== CT45 knockdown versus control siRNA: phosphoproteome of carboplatin-treated human 59M ovarian cancer cells (1 to 272 of 1091) ==

59M ovarian cancer cells were transfected with siRNA against CT45 or a control siRNA and then exposed to carboplatin, a DNA-crosslinking platinum drug. Phosphopeptides were then quantified. CT45 binds and inhibits the PP4 phosphatase, which removes damage-induced phosphorylation, so its loss could change how cells respond to platinum.

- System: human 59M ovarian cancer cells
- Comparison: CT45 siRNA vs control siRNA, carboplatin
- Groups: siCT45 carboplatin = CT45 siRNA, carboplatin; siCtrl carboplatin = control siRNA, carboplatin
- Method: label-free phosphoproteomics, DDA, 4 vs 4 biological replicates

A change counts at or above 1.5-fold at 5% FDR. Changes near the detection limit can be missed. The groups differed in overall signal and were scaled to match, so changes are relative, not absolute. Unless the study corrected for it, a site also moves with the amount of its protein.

Of 6498 phosphorylation sites tested, 519 were higher and 572 lower in “siCT45 carboplatin” than in “siCtrl carboplatin”.

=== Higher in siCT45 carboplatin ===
RRP1B S736 [Q14684]: 15-fold, 2/2 agree; ST13 S75 [P50502]: 12-fold, 4/4 agree; SRRM2 T866 [Q9UQ35]: 11-fold, 4/4 agree; ERRFI1 S326 [Q9UJM3]: 8.6-fold, 4/4 agree; ERRFI1 S330 and/or T332 and/or S334 [Q9UJM3]: 8.4-fold, 4/4 agree; AHNAK T218 [Q09666]: 7.9-fold, 2/2 agree; SRRM2 S1101 [Q9UQ35]: 6.8-fold, 4/4 agree; CD276 S525 [Q5ZPR3]: 6.6-fold, 2/2 agree; RRP1B S732 [Q14684]: 6.5-fold, 4/4 agree; AHCTF1 S1216 [Q8WYP5]: 6.2-fold, 3/3 agree; MCM2 T39 [P49736]: 6.2-fold, 2/2 agree; EIF4B S409 [P23588]: 6.1-fold, 2/2 agree; SCRIB S1547 [Q14160]: 5.8-fold, 3/3 agree; ABLIM3 S277 [O94929]: 5.8-fold, 4/4 agree; ATG9A S18 [Q7Z3C6]: 5.6-fold, 2/2 agree; NEXN T158 [Q0ZGT2]: 5.6-fold, 4/4 agree; ICE1 S1692 [Q9Y2F5]: 5.4-fold, 3/3 agree; ICE1 S1699 [Q9Y2F5]: 5.4-fold, 3/3 agree; CEP43 T170 [O95684]: 5.1-fold, 2/2 agree; SRRM2 T856 [Q9UQ35]: 5-fold, 2/2 agree; APTX S132 [Q7Z2E3]: 4.9-fold, 4/4 agree; THRAP3 S310 [Q9Y2W1]: 4.8-fold, 2/2 agree.
FNDC3A S206 [Q9Y2H6]: 4.8-fold, 3/3 agree; LRCH1 S532 [Q9Y2L9]: 4.7-fold, 2/2 agree; AHNAK S5762 [Q09666]: 4.6-fold, 3/3 agree; MAP1B S1620 [P46821]: 4.5-fold, 4/4 agree; TNS1 S1228 [Q9HBL0]: 4.3-fold, 4/4 agree; MAP1B S1618 [P46821]: 4.2-fold, 4/4 agree; MAP7D1 S89 [Q3KQU3]: 4.2-fold, 4/4 agree; LRRFIP2 S332 [Q9Y608]: 4.2-fold, 4/4 agree; SYNPO S235 [Q8N3V7]: 4.2-fold, 4/4 agree; CTNNA1 S652 [P35221]: 4.1-fold, 4/4 agree; TCOF1 S1230 [Q13428]: 4.1-fold, 2/2 agree; RACGAP1 S591 [Q9H0H5]: 4-fold, 3/3 agree; SRRM2 S871 [Q9UQ35]: 4-fold, 4/4 agree; PTPN23 S1123 [Q9H3S7]: 3.9-fold, 3/3 agree; TGFB1I1 S192 [O43294]: 3.9-fold, 4/4 agree; SRRM2 S2020 and/or T2022 [Q9UQ35]: 3.9-fold, 4/4 agree; LMNA S414 [P02545]: 3.8-fold, 4/4 agree; CAP2 T307 [P40123]: 3.8-fold, 4/4 agree; UBAP2L S608 [Q14157]: 3.8-fold, 3/3 agree; SRRM2 S875 [Q9UQ35]: 3.7-fold, 4/4 agree; PKN1 S916 [Q16512]: 3.7-fold, 2/2 agree; MLLT10 S686 and/or S689 [P55197]: 3.7-fold, 2/2 agree.
VPS13C S3235 [Q709C8]: 3.6-fold, 4/4 agree; GJA1 S369 [P17302]: 3.6-fold, 4/4 agree; EML4 T899 [Q9HC35]: 3.6-fold, 4/4 agree; EML4 T897 [Q9HC35]: 3.6-fold, 4/4 agree; NEXN T156 [Q0ZGT2]: 3.6-fold, 4/4 agree; SCARF2 S698 [Q96GP6]: 3.6-fold, 2/2 agree; AFF4 S490 [Q9UHB7]: 3.5-fold, 4/4 agree; SRSF2 S206 [Q01130]: 3.5-fold, 3/3 agree; SCRIB S1541 [Q14160]: 3.5-fold, 3/3 agree; SLC38A1 S56 [Q9H2H9]: 3.5-fold, 4/4 agree; POLR2A S1917 [P24928]: 3.4-fold, 4/4 agree; ANKRD54 S63 [Q6NXT1]: 3.4-fold, 3/3 agree; ICE1 S1697 [Q9Y2F5]: 3.4-fold, 3/3 agree; SRRM2 S1864 [Q9UQ35]: 3.3-fold, 3/3 agree; ABLIM3 S280 [O94929]: 3.3-fold, 4/4 agree; BMP2K S1031 [Q9NSY1]: 3.3-fold, 4/4 agree; UBR4 S2722 [Q5T4S7]: 3.2-fold, 4/4 agree; BMP2K S1032 [Q9NSY1]: 3.2-fold, 4/4 agree; DCLK1 S330 [O15075]: 3.2-fold, 4/4 agree; TANC2 S1442 [Q9HCD6]: 3.2-fold, 4/4 agree; FILIP1L S1049 [Q4L180]: 3.1-fold, 4/4 agree; CDC20 S63 [Q12834]: 3.1-fold, 3/3 agree.
SRRM2 S2018 [Q9UQ35]: 3.1-fold, 4/4 agree; SRRM1 T872 [Q8IYB3]: 3.1-fold, 4/4 agree; ODAD1 S608 [Q96M63]: 3.1-fold, 4/4 agree; ARHGAP17 T763 [Q68EM7]: 3.1-fold, 4/4 agree; SRRM1 S743 [Q8IYB3]: 3.1-fold, 4/4 agree; MAP1B S1785 [P46821]: 3.1-fold, 4/4 agree; MAP1S S655 [Q66K74]: 3-fold, 4/4 agree; EPB41L4A S541 and/or S543 [Q9HCS5]: 3-fold, 3/3 agree; ARHGAP17 S674 [Q68EM7]: 3-fold, 4/4 agree; SRRM2 T2738 and/or S2740 [Q9UQ35]: 3-fold, 4/4 agree; PDCD6IP T741 [Q8WUM4]: 3-fold, 4/4 agree; HNRNPD S82 [Q14103]: 3-fold, 3/3 agree; ARHGAP1 S50 [Q07960]: 3-fold, 4/4 agree; TMF1 S72 [P82094]: 3-fold, 3/3 agree; CLK3 S49 and/or S51 [P49761]: 3-fold, 3/3 agree; CLK1 T138 [P49759]: 3-fold, 3/3 agree; SRRM2 S901 [Q9UQ35]: 3-fold, 4/4 agree; SRRM2 S2690 [Q9UQ35]: 2.9-fold, 4/4 agree; CANX S554 [P27824]: 2.9-fold, 4/4 agree; CIR1 S390 [Q86X95]: 2.9-fold, 3/3 agree; RTN4 S107 [Q9NQC3]: 2.9-fold, 2/2 agree.

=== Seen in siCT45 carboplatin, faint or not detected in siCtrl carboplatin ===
HNRNPU S3 [Q00839]: 4/4 replicates; RIF1 S1873 [Q5UIP0]: 4/4 replicates; MYBBP1A S1267 [Q9BQG0]: 4/4 replicates; RIF1 S1876 [Q5UIP0]: 4/4 replicates; PLEC S4385 [Q15149]: 4/4 replicates; SRRM2 S431 [Q9UQ35]: 4/4 replicates; WAC S525 [Q9BTA9]: 4/4 replicates; RETREG2 T334 [Q8NC44]: 4/4 replicates.
RETREG2 S337 [Q8NC44]: 4/4 replicates; SRRM2 S387 [Q9UQ35]: 4/4 replicates; PKN1 S559 [Q16512]: 4/4 replicates; SYTL2 S511 [Q9HCH5]: 4/4 replicates; PPIG S356 and/or T358 [Q13427]: 4/4 replicates; FMN2 S295 [Q9NZ56]: 4/4 replicates; NUMBL S270 [Q9Y6R0]: 4/4 replicates; TRA2B S18 [P62995]: 4/4 replicates.
THOC2 T1288 [Q8NI27]: 4/4 replicates; HDGFL2 S634 [Q7Z4V5]: 4/4 replicates; TMEM184C S432 and/or S435 [Q9NVA4]: 4/4 replicates; CCNL2 S351 [Q96S94]: 4/4 replicates; FCHO2 S394 [Q0JRZ9]: 4/4 replicates; JRKL S460 and/or S461 [Q9Y4A0]: 4/4 replicates; VPS51 S10 [Q9UID3]: 4/4 replicates; FNBP1L S295 [Q5T0N5]: 4/4 replicates.
ERBIN S1085 [Q96RT1]: 4/4 replicates; SORBS2 S299 [O94875]: 4/4 replicates; ABI2 S224 [Q9NYB9]: 4/4 replicates.

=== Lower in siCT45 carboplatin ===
PPIG S290 [Q13427]: 96-fold, 2/2 agree; LBR S97 [Q14739]: 76-fold, 3/3 agree; NPM1 S217 [P06748]: 52-fold, 3/3 agree; STMN1 S25 [P16949]: 21-fold, 4/4 agree; HDGFL2 S230 [Q7Z4V5]: 19-fold, 2/2 agree; NCOA5 S126 [Q9HCD5]: 19-fold, 2/2 agree; HSPA8 S254 [P11142]: 17-fold, 2/2 agree; THRAP3 S535 [Q9Y2W1]: 16-fold, 2/2 agree; OXSR1 S324 and/or S325 [O95747]: 14-fold, 3/3 agree; HDGFL2 S232 and/or S234 [Q7Z4V5]: 14-fold, 2/2 agree; SRRM2 S1132 [Q9UQ35]: 14-fold, 2/2 agree; ADAMTSL1 Y226 and/or T229 and/or T231 [Q8N6G6]: 14-fold, 4/4 agree; SRRM2 S864 [Q9UQ35]: 13-fold, 4/4 agree; RETREG3 T307 [Q86VR2]: 12-fold, 2/2 agree; AHNAK2 T296 [Q8IVF2]: 9.7-fold, 3/3 agree; JPT1 S70 [Q9UK76]: 8.4-fold, 3/3 agree; POGZ S1367 [Q7Z3K3]: 7.9-fold, 3/3 agree; UBR4 S1760 [Q5T4S7]: 7.5-fold, 2/2 agree; ST13 S76 [P50502]: 7.1-fold, 3/3 agree; MATR3 S766 [P43243]: 7.1-fold, 4/4 agree; ALS2 S1464 [Q96Q42]: 5.8-fold, 2/2 agree; ENSA S109 [O43768]: 5.2-fold, 4/4 agree.
LUZP1 S574 [Q86V48]: 5.2-fold, 3/3 agree; THRAP3 S211 [Q9Y2W1]: 5.1-fold, 2/2 agree; KIAA1217 S361 [Q5T5P2]: 5-fold, 3/3 agree; KIAA1217 S357 [Q5T5P2]: 5-fold, 3/3 agree; MECP2 S360 [P51608]: 4.9-fold, 4/4 agree; STMN1 S16 [P16949]: 4.9-fold, 4/4 agree; CHAMP1 S142 [Q96JM3]: 4.6-fold, 4/4 agree; RGPD4/RGPD5 T780 and/or S782 [Q7Z3J3]: 4.6-fold, 2/2 agree; SRRM2 S1905 [Q9UQ35]: 4.5-fold, 2/2 agree; SRRM2 S1902 [Q9UQ35]: 4.5-fold, 2/2 agree; IBTK S1004 [Q9P2D0]: 4.3-fold, 4/4 agree; SIK3 S551 [Q9Y2K2]: 4.1-fold, 3/3 agree; MARCKSL1 S104 [P49006]: 4.1-fold, 4/4 agree; BIN1 S333 [O00499]: 4.1-fold, 4/4 agree; PIKFYVE S307 [Q9Y2I7]: 4-fold, 3/3 agree; TBC1D5 S558 [Q92609]: 4-fold, 2/2 agree; RSRC2 S216 and/or S218 and/or T220 [Q7L4I2]: 3.9-fold, 2/2 agree; MPHOSPH8 S164 [Q99549]: 3.9-fold, 4/4 agree; ZMYND8 S707 and/or S709 [Q9ULU4]: 3.8-fold, 4/4 agree; EIF4G1 S1209 [Q04637]: 3.8-fold, 4/4 agree; CLK3 S133 and/or S135 [P49761]: 3.8-fold, 3/3 agree; RAI14 S318 [Q9P0K7]: 3.6-fold, 4/4 agree.
NCAPD3 S728 [P42695]: 3.6-fold, 4/4 agree; BCLAF1 S397 [Q9NYF8]: 3.6-fold, 4/4 agree; CBARP S341 [Q8N350]: 3.6-fold, 2/2 agree; PPP1R14A S26 [Q96A00]: 3.6-fold, 4/4 agree; LIMA1 S362 [Q9UHB6]: 3.6-fold, 4/4 agree; KIF1C S1033 [O43896]: 3.6-fold, 4/4 agree; DNAJB2 S313 [P25686]: 3.5-fold, 4/4 agree; CCNT2 S549 [O60583]: 3.5-fold, 4/4 agree; PI4KA S262 [P42356]: 3.5-fold, 2/2 agree; GTPBP4 S578 [Q9BZE4]: 3.5-fold, 2/2 agree; RGL2 S578 [O15211]: 3.4-fold, 2/2 agree; ARVCF S343 [O00192]: 3.4-fold, 3/3 agree; CLASP1 S594 [Q7Z460]: 3.4-fold, 4/4 agree; RPS2 S281 [P15880]: 3.3-fold, 3/3 agree; PRIMPOL S499 [Q96LW4]: 3.3-fold, 4/4 agree; UNC45A S4 and/or T8 [Q9H3U1]: 3.2-fold, 4/4 agree; KIF21A S1239 [Q7Z4S6]: 3.2-fold, 2/2 agree; MAPK8IP3 S365 [Q9UPT6]: 3.2-fold, 2/2 agree; FYTTD1 S23 [Q96QD9]: 3.2-fold, 4/4 agree; CFL1 S24 [P23528]: 3.1-fold, 4/4 agree; NCL S563 [P19338]: 3.1-fold, 4/4 agree; SRSF11 S368 and/or S370 [Q05519]: 3.1-fold, 3/3 agree.
NASP S421 [P49321]: 3.1-fold, 2/2 agree; PPP1R12C T560 [Q9BZL4]: 3-fold, 4/4 agree; MLLT1 S315 [Q03111]: 3-fold, 4/4 agree; PIKFYVE S1754 [Q9Y2I7]: 3-fold, 3/3 agree; TTC7B S677 [Q86TV6]: 3-fold, 4/4 agree; CWC22 S39 [Q9HCG8]: 3-fold, 3/3 agree; TRIO S2662 [O75962]: 3-fold, 2/2 agree; PTPRJ S1009 [Q12913]: 2.9-fold, 2/2 agree; BNIP3 S86 [Q12983]: 2.9-fold, 2/2 agree; NCL S608 [P19338]: 2.9-fold, 3/3 agree; SLC9A1 S785 [P19634]: 2.9-fold, 4/4 agree; SKP1 T131 [P63208]: 2.9-fold, 4/4 agree; RIPOR1 S732 [Q6ZS17]: 2.8-fold, 4/4 agree; C16orf87 S50 [Q6PH81]: 2.8-fold, 2/2 agree; CRTC3 S62 [Q6UUV7]: 2.8-fold, 2/2 agree; SLC4A7 S84 [Q9Y6M7]: 2.8-fold, 4/4 agree; BCL9L S942 [Q86UU0]: 2.8-fold, 4/4 agree; AHNAK S559 [Q09666]: 2.8-fold, 4/4 agree; BAIAP2 S454 [Q9UQB8]: 2.8-fold, 4/4 agree; BCLAF1 S531 [Q9NYF8]: 2.7-fold, 4/4 agree; HTATSF1 S579 [O43719]: 2.7-fold, 4/4 agree.

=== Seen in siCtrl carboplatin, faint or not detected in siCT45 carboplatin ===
PPP1R18 S209 and/or S213 [Q6NYC8]: 4/4 replicates; ILF3 S476 [Q12906]: 4/4 replicates; RAB8B S180 [Q92930]: 4/4 replicates; MICAL1 S875 [Q8TDZ2]: 4/4 replicates; CSNK1E S363 [P49674]: 4/4 replicates; SDC2 S187 [P34741]: 4/4 replicates; PRRC2A S759 [P48634]: 4/4 replicates; KMT2C S4300 and/or S4304 [Q8NEZ4]: 4/4 replicates; TNIK S680 [Q9UKE5]: 4/4 replicates; CRIP1 T37 [P50238]: 4/4 replicates; TNIK S678 [Q9UKE5]: 4/4 replicates; AP3D1 S829 [O14617]: 4/4 replicates; PTPRG T577 [P23470]: 4/4 replicates; WBP4 S262 [O75554]: 4/4 replicates; TNIK S548 [Q9UKE5]: 4/4 replicates; IBTK S990 [Q9P2D0]: 4/4 replicates; UBE2H S3 [P62256]: 4/4 replicates; WWC3 S1051 [Q9ULE0]: 4/4 replicates; TWF1 T349 [Q12792]: 4/4 replicates; TANC1 S85 [Q9C0D5]: 4/4 replicates; PPHLN1 S92 [Q8NEY8]: 4/4 replicates; OPTN S198 [Q96CV9]: 4/4 replicates; NOP56 S591 [O00567]: 4/4 replicates; EXOC1 S472 [Q9NV70]: 4/4 replicates.
SRRM2 S913 [Q9UQ35]: 4/4 replicates; L1CAM S1190 and/or S1194 [P32004]: 4/4 replicates; USP16 S415 [Q9Y5T5]: 4/4 replicates; UNC45A T15 [Q9H3U1]: 4/4 replicates; LMNA S398 [P02545]: 4/4 replicates; PDCD4 S76 [Q53EL6]: 4/4 replicates; MIER1 S122 [Q8N108]: 4/4 replicates; ARHGAP29 S572 [Q52LW3]: 4/4 replicates; PKP4 S273 and/or S281 [Q99569]: 4/4 replicates; ANK1 S1666 [P16157]: 4/4 replicates; BNIP2 S114 [Q12982]: 4/4 replicates; SPEG S537 [Q15772]: 4/4 replicates; KIF21A S1307 [Q7Z4S6]: 4/4 replicates; KIF21A S1304 [Q7Z4S6]: 4/4 replicates; UBR5 S1549 [O95071]: 4/4 replicates; GPRIN1 S615 [Q7Z2K8]: 4/4 replicates; TMEM131 S1341 [Q92545]: 4/4 replicates; TMEM131 S1342 [Q92545]: 4/4 replicates; TANC1 S313 [Q9C0D5]: 4/4 replicates; FOXK2 S392 and/or S394 [Q01167]: 4/4 replicates; BNIP3 S66 [Q12983]: 4/4 replicates; UIMC1 S101 [Q96RL1]: 4/4 replicates; L1CAM S1191 [P32004]: 4/4 replicates; SPECC1 S315 [Q5M775]: 4/4 replicates.
BABAM1 S47 [Q9NWV8]: 4/4 replicates; BBX S844 [Q8WY36]: 4/4 replicates; MEF2A S255 [Q02078]: 4/4 replicates; BRMS1 S237 [Q9HCU9]: 4/4 replicates; METTL16 S419 [Q86W50]: 4/4 replicates; PIKFYVE S475 [Q9Y2I7]: 4/4 replicates; RRP1B S458 [Q14684]: 4/4 replicates; LRRFIP1 S3 [Q32MZ4]: 4/4 replicates; CDK9 S347 [P50750]: 4/4 replicates; RPRD2 S479 [Q5VT52]: 4/4 replicates; CRYBB1 S8 [P53674]: 4/4 replicates; TMEM131 S1345 [Q92545]: 4/4 replicates; STXBP5 S692 [Q5T5C0]: 4/4 replicates; COASY S178 [Q13057]: 4/4 replicates; CIC S1186 [Q96RK0]: 4/4 replicates; LRCH4 S25 [O75427]: 4/4 replicates; TBC1D10B S678 [Q4KMP7]: 4/4 replicates; RB1 S795 [P06400]: 4/4 replicates; ACIN1 S895 [Q9UKV3]: 4/4 replicates; SNRNP27 S59 [Q8WVK2]: 4/4 replicates; SNRNP27 S61 and/or S63 [Q8WVK2]: 4/4 replicates; THOC2 T1289 [Q8NI27]: 4/4 replicates; MICAL3 S977 [Q7RTP6]: 4/4 replicates.

Decreases include both stathmin sites S16 and S25 and nucleophosmin S217. Several splicing-factor sites on SRRM2 and THRAP3 move in both directions. Fewer sites were quantified in the knockdown cells, so very large single-site changes should be read with caution.